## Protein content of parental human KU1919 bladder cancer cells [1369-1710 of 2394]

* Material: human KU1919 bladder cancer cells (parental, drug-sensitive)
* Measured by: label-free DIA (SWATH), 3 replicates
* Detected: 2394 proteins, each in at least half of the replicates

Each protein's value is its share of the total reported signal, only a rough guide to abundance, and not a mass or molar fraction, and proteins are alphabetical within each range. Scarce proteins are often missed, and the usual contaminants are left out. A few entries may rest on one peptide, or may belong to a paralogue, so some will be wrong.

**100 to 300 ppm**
Gene	Protein id	Protein
A2ML1	A8K2U0	Alpha-2-macroglobulin-like protein 1
AASDHPPT	Q9NRN7	L-aminoadipate-semialdehyde dehydrogenase-phosphopantetheinyl transferase
ABCF1	Q8NE71	ATP-binding cassette sub-family F member 1
ABCF2	Q9UG63	ATP-binding cassette sub-family F member 2
ABI1	Q8IZP0	Abl interactor 1
ACADM	P11310	Medium-chain specific acyl-CoA dehydrogenase, mitochondrial
ACAT2	Q9BWD1	Acetyl-CoA acetyltransferase, cytosolic
ACBD3	Q9H3P7	Golgi resident protein GCP60
ACIN1	Q9UKV3	Apoptotic chromatin condensation inducer in the nucleus
ACO2	Q99798	Aconitate hydratase, mitochondrial
ACOT9	Q9Y305	Acyl-coenzyme A thioesterase 9, mitochondrial
ADISSP	Q9GZN8	Adipose-secreted signaling protein
ADNP	Q9H2P0	Activity-dependent neuroprotector homeobox protein
AKAP12	Q02952	A-kinase anchor protein 12
AKR7A2	O43488	Aflatoxin B1 aldehyde reductase member 2
ALDH2	P05091	Aldehyde dehydrogenase, mitochondrial
ANXA4	P09525	Annexin A4
AP1G1	O43747	AP-1 complex subunit gamma-1
AP1G2	O75843	AP-1 complex subunit gamma-like 2
AP3S1	Q92572	AP-3 complex subunit sigma-1
ARF5	P84085	ADP-ribosylation factor 5
ARFGAP1	Q8N6T3	ADP-ribosylation factor GTPase-activating protein 1
ARFGAP2	Q8N6H7	ADP-ribosylation factor GTPase-activating protein 2
ARFGAP3	Q9NP61	ADP-ribosylation factor GTPase-activating protein 3
ARMC1	Q9NVT9	Armadillo repeat-containing protein 1
ARPC1B	O15143	Actin-related protein 2/3 complex subunit 1B
ARPC3	O15145	Actin-related protein 2/3 complex subunit 3
ATP5F1C	P36542	ATP synthase F(1) complex subunit gamma, mitochondrial
ATP5PB	P24539	ATP synthase peripheral stalk subunit b, mitochondrial
ATP6V0D1	P61421	V-type proton ATPase subunit d 1
ATP6V1E1	P36543	V-type proton ATPase subunit E 1
B2M	P61769	Beta-2-microglobulin
BACC1	Q8IXM2	BPTF-associated chromatin complex component 1
BCAR1	P56945	Breast cancer anti-estrogen resistance protein 1
BCAT2	O15382	Branched-chain-amino-acid aminotransferase, mitochondrial
BLMH	Q13867	Bleomycin hydrolase
BLVRA	P53004	Biliverdin reductase A
BPNT1	O95861	3'(2'),5'-bisphosphate nucleotidase 1
BUD31	P41223	Protein BUD31 homolog
CA2	P00918	Carbonic anhydrase 2
CALD1	Q05682	Caldesmon
CARM1	Q86X55	Histone-arginine methyltransferase CARM1
CAST	P20810	Calpastatin
CCAR1	Q8IX12	Cell division cycle and apoptosis regulator protein 1
CCDC6	Q16204	Coiled-coil domain-containing protein 6
CCN1	O00622	CCN family member 1
CD2AP	Q9Y5K6	CD2-associated protein
CDKAL1	Q5VV42	Threonylcarbamoyladenosine tRNA methylthiotransferase
CEBPB	P17676	CCAAT/enhancer-binding protein beta
CFL2	Q9Y281	Cofilin-2
CIAPIN1	Q6FI81	Anamorsin
CKAP4	Q07065	Cytoskeleton-associated protein 4
CLPX	O76031	ATP-dependent clpX-like chaperone, mitochondrial
CMPK1	P30085	UMP-CMP kinase
CNBP	P62633	CCHC-type zinc finger nucleic acid binding protein
COLGALT1	Q8NBJ5	Procollagen galactosyltransferase 1
COPS4	Q9BT78	COP9 signalosome complex subunit 4
COPS7B	Q9H9Q2	COP9 signalosome complex subunit 7b
COQ8A	Q8NI60	Atypical kinase COQ8A, mitochondrial
COX5B	P10606	Cytochrome c oxidase subunit 5B, mitochondrial
CRYBG1	Q9Y4K1	Beta/gamma crystallin domain-containing protein 1
CSNK1D	P48730	Casein kinase I isoform delta
CSNK2B	P67870	Casein kinase II subunit beta
CTNND1	O60716	Catenin delta-1
CTSB	P07858	Cathepsin B
CUL1	Q13616	Cullin-1
CYC1	P08574	Cytochrome c1, heme protein, mitochondrial
CYRIB	Q9NUQ9	CYFIP-related Rac1 interactor B
DCAF7	P61962	DDB1- and CUL4-associated factor 7
DCTN1	Q14203	Dynactin subunit 1
DCTN2	Q13561	Dynactin subunit 2
DDAH1	O94760	N(G),N(G)-dimethylarginine dimethylaminohydrolase 1
DDOST	P39656	Dolichyl-diphosphooligosaccharide--protein glycosyltransferase 48 kDa subunit
DDX23	Q9BUQ8	Probable ATP-dependent RNA helicase DDX23
DDX54	Q8TDD1	ATP-dependent RNA helicase DDX54
DEF6	Q9H4E7	Differentially expressed in FDCP 6 homolog
DEK	P35659	Protein DEK
DENR	O43583	Density-regulated protein
DERA	Q9Y315	Deoxyribose-phosphate aldolase
DHPS	P49366	Deoxyhypusine synthase
DHX16	O60231	Pre-mRNA-splicing factor ATP-dependent RNA helicase DHX16
DHX30	Q7L2E3	ATP-dependent RNA helicase DHX30
DLD	P09622	Dihydrolipoyl dehydrogenase, mitochondrial
DNAJC8	O75937	DnaJ homolog subfamily C member 8
DNAJC9	Q8WXX5	DnaJ homolog subfamily C member 9
DPM1	O60762	Dolichol-phosphate mannosyltransferase subunit 1
DPYSL3	Q14195	Dihydropyrimidinase-related protein 3
DUSP3	P51452	Dual specificity protein phosphatase 3
DYNC1H1	Q14204	Cytoplasmic dynein 1 heavy chain 1
DYNC1LI1	Q9Y6G9	Cytoplasmic dynein 1 light intermediate chain 1
DYNC1LI2	O43237	Cytoplasmic dynein 1 light intermediate chain 2
ECHDC1	Q9NTX5	Ethylmalonyl-CoA decarboxylase
EFHD2	Q96C19	EF-hand domain-containing protein D2
EHD1	Q9H4M9	EH domain-containing protein 1
EIF2B1	Q14232	Translation initiation factor eIF2B subunit alpha
EIF2S2	P20042	Eukaryotic translation initiation factor 2 subunit 2
EIF3M	Q7L2H7	Eukaryotic translation initiation factor 3 subunit M
EIPR1	Q53HC9	EARP and GARP complex-interacting protein 1
EML2	O95834	Echinoderm microtubule-associated protein-like 2
ENOPH1	Q9UHY7	Enolase-phosphatase E1
EPPK1	P58107	Epiplakin
ESD	P10768	S-formylglutathione hydrolase
EZR	P15311	Ezrin
FAH	P16930	Fumarylacetoacetase
FIP1L1	Q6UN15	Pre-mRNA 3'-end-processing factor FIP1
FIS1	Q9Y3D6	Mitochondrial fission 1 protein
FKBP8	Q14318	Peptidyl-prolyl cis-trans isomerase FKBP8
FN1	P02751	Fibronectin
GAR1	Q9NY12	H/ACA ribonucleoprotein complex subunit 1
GDA	Q9Y2T3	Guanine deaminase
GDI1	P31150	Rab GDP dissociation inhibitor alpha
GFUS	Q13630	GDP-L-fucose synthase
GID8	Q9NWU2	Glucose-induced degradation protein 8 homolog
GIPC1	O14908	PDZ domain-containing protein GIPC1
GLRX5	Q86SX6	Glutaredoxin-related protein 5, mitochondrial
GLTP	Q9NZD2	Glycolipid transfer protein
GM2A	P17900	Ganglioside GM2 activator
GMPPB	Q9Y5P6	Mannose-1-phosphate guanylyltransferase catalytic subunit beta
GNAI2	P04899	Guanine nucleotide-binding protein G(i) subunit alpha-2
GOLGA4	Q13439	Golgin subfamily A member 4
GPRC5A	Q8NFJ5	Retinoic acid-induced protein 3
GSTK1	Q9Y2Q3	Glutathione S-transferase kappa 1
GSTM2	P28161	Glutathione S-transferase Mu 2
GSTM3	P21266	Glutathione S-transferase Mu 3
HDAC1	Q13547	Histone deacetylase 1
HDDC2	Q7Z4H3	5'-deoxynucleotidase HDDC2
HEATR1	Q9H583	HEAT repeat-containing protein 1
HNRNPA3	P51991	Heterogeneous nuclear ribonucleoprotein A3
HSP90AA4P	Q58FG1	Putative heat shock protein HSP 90-alpha A4
IDE	P14735	Insulin-degrading enzyme
IDH1	O75874	Isocitrate dehydrogenase [NADP] cytoplasmic
IDI1	Q13907	Isopentenyl-diphosphate Delta-isomerase 1
IGBP1	P78318	Immunoglobulin-binding protein 1
IPO7	O95373	Importin-7
IRF2BP2	Q7Z5L9	Interferon regulatory factor 2-binding protein 2
IRGQ	Q8WZA9	Immunity-related GTPase family Q protein
ISOC1	Q96CN7	Isochorismatase domain-containing protein 1
ISY1	Q9ULR0	Pre-mRNA-splicing factor ISY1 homolog
ITGA5	P08648	Integrin alpha-5
LAMA3	Q16787	Laminin subunit alpha-3
LAMTOR2	Q9Y2Q5	Ragulator complex protein LAMTOR2
LARP4B	Q92615	La-related protein 4B
LAS1L	Q9Y4W2	Ribosomal biogenesis protein LAS1L
LMAN2	Q12907	Vesicular integral-membrane protein VIP36
LRPAP1	P30533	Alpha-2-macroglobulin receptor-associated protein
LRRC47	Q8N1G4	Leucine-rich repeat-containing protein 47
LSR	Q86X29	Lipolysis-stimulated lipoprotein receptor
LYRM7	Q5U5X0	Complex III assembly factor LYRM7
M6PR	P20645	Cation-dependent mannose-6-phosphate receptor
MAK16	Q9BXY0	Protein MAK16 homolog
MAOA	P21397	Amine oxidase [flavin-containing] A
MAPK3	P27361	Mitogen-activated protein kinase 3
MBNL1	Q9NR56	Muscleblind-like protein 1
MCRIP1	C9JLW8	Mapk-regulated corepressor-interacting protein 1
METAP1	P53582	Methionine aminopeptidase 1
MOB4	Q9Y3A3	MOB-like protein phocein
MPST	P25325	3-mercaptopyruvate sulfurtransferase
MRPL13	Q9BYD1	Large ribosomal subunit protein uL13m
MRPL22	Q9NWU5	Large ribosomal subunit protein uL22m
MRPL23	Q16540	Large ribosomal subunit protein uL23m
MRPL46	Q9H2W6	Large ribosomal subunit protein mL46
MRPS23	Q9Y3D9	Small ribosomal subunit protein mS23
MRPS28	Q9Y2Q9	Small ribosomal subunit protein bS1m
MYCBP	Q99417	c-Myc-binding protein
MYH10	P35580	Myosin-10
MYL9	P24844	Myosin regulatory light polypeptide 9
MYO1B	O43795	Unconventional myosin-Ib
MYO1C	O00159	Unconventional myosin-Ic
NADSYN1	Q6IA69	Glutamine-dependent NAD(+) synthetase
NAE1	Q13564	NEDD8-activating enzyme E1 regulatory subunit
NAP1L4	Q99733	Nucleosome assembly protein 1-like 4
NAPRT	Q6XQN6	Nicotinate phosphoribosyltransferase
NAT10	Q9H0A0	RNA cytidine acetyltransferase
NBN	O60934	Nibrin
NCAPG	Q9BPX3	Condensin complex subunit 3
NCKAP1	Q9Y2A7	Nck-associated protein 1
NDUFB3	O43676	NADH dehydrogenase [ubiquinone] 1 beta subcomplex subunit 3
NECAP1	Q8NC96	Adaptin ear-binding coat-associated protein 1
NENF	Q9UMX5	Neudesin
NEXN	Q0ZGT2	Nexilin
NHERF2	Q15599	Na(+)/H(+) exchange regulatory cofactor NHE-RF2
NHP2	Q9NX24	H/ACA ribonucleoprotein complex subunit 2
NIFK	Q9BYG3	MKI67 FHA domain-interacting nucleolar phosphoprotein
NIPSNAP2	O75323	Protein NipSnap homolog 2
NMD3	Q96D46	60S ribosomal export protein NMD3
NOC2L	Q9Y3T9	Nucleolar complex protein 2 homolog
NOP56	O00567	Nucleolar protein 56
NPC2	P61916	NPC intracellular cholesterol transporter 2
NSFL1C	Q9UNZ2	NSFL1 cofactor p47
NUBP2	Q9Y5Y2	Cytosolic Fe-S cluster assembly factor NUBP2
NUP160	Q12769	Nuclear pore complex protein Nup160
NUP62	P37198	Nuclear pore glycoprotein p62
NUP85	Q9BW27	Nuclear pore complex protein Nup85
NUP98	P52948	Nuclear pore complex protein Nup98-Nup96
OAS1	P00973	2'-5'-oligoadenylate synthase 1
OCIAD1	Q9NX40	OCIA domain-containing protein 1
OGT	O15294	UDP-N-acetylglucosamine--peptide N-acetylglucosaminyltransferase 110 kDa subunit
P4HA1	P13674	Prolyl 4-hydroxylase subunit alpha-1
P4HA2	O15460	Prolyl 4-hydroxylase subunit alpha-2
PC	P11498	Pyruvate carboxylase, mitochondrial
PCBD1	P61457	Pterin-4-alpha-carbinolamine dehydratase
PCM1	Q15154	Pericentriolar material 1 protein
PCYT1A	P49585	Choline-phosphate cytidylyltransferase A
PDE6D	O43924	Retinal rod rhodopsin-sensitive cGMP 3',5'-cyclic phosphodiesterase subunit delta
PDLIM4	P50479	PDZ and LIM domain protein 4
PGM1	P36871	Phosphoglucomutase-1
PGRMC2	O15173	Membrane-associated progesterone receptor component 2
PI4KA	P42356	Phosphatidylinositol 4-kinase alpha
PITHD1	Q9GZP4	PITH domain-containing protein 1
PKP2	Q99959	Plakophilin-2
PKP3	Q9Y446	Plakophilin-3
PLEKHA5	Q9HAU0	Pleckstrin homology domain-containing family A member 5
PLS3	P13797	Plastin-3
PMPCA	Q10713	Mitochondrial-processing peptidase subunit alpha
PMVK	Q15126	Phosphomevalonate kinase
POLA2	Q14181	DNA polymerase alpha subunit B
POLR2B	P30876	DNA-directed RNA polymerase II subunit RPB2
POMP	Q9Y244	Proteasome maturation protein
PPID	Q08752	Peptidyl-prolyl cis-trans isomerase D
PPIH	O43447	Peptidyl-prolyl cis-trans isomerase H
PPME1	Q9Y570	Protein phosphatase methylesterase 1
PPP1R14A	Q96A00	Protein phosphatase 1 regulatory subunit 14A
PPP1R8	Q12972	Nuclear inhibitor of protein phosphatase 1
PPT1	P50897	Palmitoyl-protein thioesterase 1
PRKAA1	Q13131	5'-AMP-activated protein kinase catalytic subunit alpha-1
PRKAG1	P54619	5'-AMP-activated protein kinase subunit gamma-1
PRKAR1A	P10644	cAMP-dependent protein kinase type I-alpha regulatory subunit
PRRC2A	P48634	Protein PRRC2A
PSME1	Q06323	Proteasome activator complex subunit 1
PSME2	Q9UL46	Proteasome activator complex subunit 2
PSME3IP1	Q9GZU8	PSME3-interacting protein
PTCD3	Q96EY7	Small ribosomal subunit protein mS39
QARS1	P47897	Glutamine--tRNA ligase
QKI	Q96PU8	KH domain-containing RNA-binding protein QKI
QRICH1	Q2TAL8	Transcriptional regulator QRICH1
RAB14	P61106	Ras-related protein Rab-14
RAB3GAP2	Q9H2M9	Rab3 GTPase-activating protein non-catalytic subunit
RABAC1	Q9UI14	Prenylated Rab acceptor protein 1
RAD21	O60216	Double-strand-break repair protein rad21 homolog
RAE1	P78406	mRNA export factor RAE1
RANGAP1	P46060	Ran GTPase-activating protein 1
RBM10	P98175	RNA-binding protein 10
RBM12B	Q8IXT5	RNA-binding protein 12B
RBM17	Q96I25	Splicing factor 45
RCN3	Q96D15	Reticulocalbin-3
RDX	P35241	Radixin
REXO2	Q9Y3B8	Oligoribonuclease, mitochondrial
RPAP3	Q9H6T3	RNA polymerase II-associated protein 3
RPIA	P49247	Ribose-5-phosphate isomerase
RPL28	P46779	Large ribosomal subunit protein eL28
RPP30	P78346	Ribonuclease P protein subunit p30
RPS21	P63220	Small ribosomal subunit protein eS21
RPS6KA1	Q15418	Ribosomal protein S6 kinase alpha-1
RRBP1	Q9P2E9	Ribosome-binding protein 1
RRP1	P56182	Ribosomal RNA processing protein 1 homolog A
RTF1	Q92541	RNA polymerase-associated protein RTF1 homolog
SAE1	Q9UBE0	SUMO-activating enzyme subunit 1
SAR1B	Q9Y6B6	Small COPII coat GTPase SAR1B
SARS2	Q9NP81	Serine--tRNA ligase, mitochondrial
SCP2	P22307	Sterol carrier protein 2
SDHA	P31040	Succinate dehydrogenase [ubiquinone] flavoprotein subunit, mitochondrial
SEC23B	Q15437	Protein transport protein Sec23B
SEC24B	O95487	Protein transport protein Sec24B
SEPHS1	P49903	Selenide, water dikinase 1
SEPTIN2	Q15019	Septin-2
SEPTIN8	Q92599	Septin-8
SERPINH1	P50454	Serpin H1
SF3A3	Q12874	Splicing factor 3A subunit 3
SF3B1	O75533	Splicing factor 3B subunit 1
SF3B6	Q9Y3B4	Splicing factor 3B subunit 6
SH3BGRL	O75368	Adapter SH3BGRL
SLC25A24	Q6NUK1	Mitochondrial adenyl nucleotide antiporter SLC25A24
SLC29A1	Q99808	Equilibrative nucleoside transporter 1
SMARCB1	Q12824	SWI/SNF-related matrix-associated actin-dependent regulator of chromatin subfamily B member 1
SMARCC1	Q92922	SWI/SNF complex subunit SMARCC1
SMARCE1	Q969G3	SWI/SNF-related matrix-associated actin-dependent regulator of chromatin subfamily E member 1
SMC4	Q9NTJ3	Structural maintenance of chromosomes protein 4
SMTN	P53814	Smoothelin
SNAP29	O95721	Synaptosomal-associated protein 29
SNTB2	Q13425	Beta-2-syntrophin
SP1	P08047	Transcription factor Sp1
SPTA1	P02549	Spectrin alpha chain, erythrocytic 1
SPTAN1	Q13813	Spectrin alpha chain, non-erythrocytic 1
SPTLC2	O15270	Serine palmitoyltransferase 2
SRI	P30626	Sorcin
SRP72	O76094	Signal recognition particle subunit SRP72
SRRM1	Q8IYB3	Serine/arginine repetitive matrix protein 1
SSRP1	Q08945	FACT complex subunit SSRP1
STAT1	P42224	Signal transducer and activator of transcription 1-alpha/beta
STRIP1	Q5VSL9	Striatin-interacting protein 1
STRN4	Q9NRL3	Striatin-4
SUCLG1	P53597	Succinate--CoA ligase [ADP/GDP-forming] subunit alpha, mitochondrial
SUCLG2	Q96I99	Succinate--CoA ligase [GDP-forming] subunit beta, mitochondrial
SUOX	P51687	Sulfite oxidase, mitochondrial
SUPT5H	O00267	Transcription elongation factor SPT5
SYNM	O15061	Synemin
TBC1D23	Q9NUY8	TBC1 domain family member 23
TBC1D5	Q92609	TBC1 domain family member 5
TCOF1	Q13428	Treacle protein
TERF2IP	Q9NYB0	Telomeric repeat-binding factor 2-interacting protein 1
THOP1	P52888	Thimet oligopeptidase
TIMP1	P01033	Metalloproteinase inhibitor 1
TMOD3	Q9NYL9	Tropomodulin-3
TNKS1BP1	Q9C0C2	182 kDa tankyrase-1-binding protein
TNXB	P22105	Tenascin-X
TOMM22	Q9NS69	Mitochondrial import receptor subunit TOM22 homolog
TOP1	P11387	DNA topoisomerase 1
TP53BP1	Q12888	TP53-binding protein 1
TRIM16	O95361	Tripartite motif-containing protein 16
TRIP6	Q15654	Thyroid receptor-interacting protein 6
TRMT10C	Q7L0Y3	tRNA methyltransferase 10 homolog C
TSG101	Q99816	Tumor susceptibility gene 101 protein
TSSC4	Q9Y5U2	U5 small nuclear ribonucleoprotein TSSC4
TWF1	Q12792	Twinfilin-1
TWF2	Q6IBS0	Twinfilin-2
UBA3	Q8TBC4	NEDD8-activating enzyme E1 catalytic subunit
UBA6	A0AVT1	Ubiquitin-like modifier-activating enzyme 6
UBXN7	O94888	UBX domain-containing protein 7
UQCRC2	P22695	Cytochrome b-c1 complex subunit 2, mitochondrial
UROD	P06132	Uroporphyrinogen decarboxylase
USP14	P54578	Ubiquitin carboxyl-terminal hydrolase 14
USP19	O94966	Ubiquitin carboxyl-terminal hydrolase 19
UTP14A	Q9BVJ6	U3 small nucleolar RNA-associated protein 14 homolog A
VAMP3	Q15836	Vesicle-associated membrane protein 3
VPS28	Q9UK41	Vacuolar protein sorting-associated protein 28 homolog
VPS29	Q9UBQ0	Vacuolar protein sorting-associated protein 29
VPS45	Q9NRW7	Vacuolar protein sorting-associated protein 45
VRK1	Q99986	Serine/threonine-protein kinase VRK1
WARS1	P23381	Tryptophan--tRNA ligase, cytoplasmic
WASF2	Q9Y6W5	Actin-binding protein WASF2
WDR18	Q9BV38	WD repeat-containing protein 18
WDR33	Q9C0J8	pre-mRNA 3' end processing protein WDR33
WDR5	P61964	WD repeat-containing protein 5
WDR55	Q9H6Y2	WD repeat-containing protein 55
XPO1	O14980	Exportin-1
XRCC1	P18887	DNA repair protein XRCC1
YIPF5	Q969M3	Protein YIPF5
YKT6	O15498	Synaptobrevin homolog YKT6
ZC3H18	Q86VM9	Zinc finger CCCH domain-containing protein 18
ZC3H4	Q9UPT8	Zinc finger CCCH domain-containing protein 4
ZC3HAV1	Q7Z2W4	Zinc finger CCCH-type antiviral protein 1
ZNF428	Q96B54	Zinc finger protein 428